## Cuticular protein 49Ah (Cpr49Ah), Drosophila melanogaster

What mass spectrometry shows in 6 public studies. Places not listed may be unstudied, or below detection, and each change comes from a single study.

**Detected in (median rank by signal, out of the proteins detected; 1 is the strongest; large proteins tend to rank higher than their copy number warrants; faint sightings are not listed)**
prepupa: rank 620 of 6900 (1 study)
larva: rank 820 of 5000 (1 study)
head: rank 1300 of 5300 (3 studies, 1000 to 1900)
whole body: rank 1700 of 4900 (2 studies, 1300 to 2200)

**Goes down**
salm knockdown vs wild type [indirect flight muscles of adult Drosophila melanogaster]: 2.3-fold (n=2)